== Nuclear GTP-binding protein (RHTO_07311), Rhodotorula toruloides ==

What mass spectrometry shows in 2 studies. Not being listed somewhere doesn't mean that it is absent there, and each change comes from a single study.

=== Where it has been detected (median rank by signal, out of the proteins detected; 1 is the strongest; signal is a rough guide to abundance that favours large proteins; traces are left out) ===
cultured cells	rank 1300 of 3000 (2 studies, 1100 to 1500)

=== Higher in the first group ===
120 h stationary phase vs 48 h exponential phase [Rhodotorula toruloides cells grown on xylose in batch bioreactors]: 1.8× (n=3)
168 h late stationary phase vs 48 h exponential phase [Rhodotorula toruloides cells grown on xylose in batch bioreactors]: 1.8× (n=3)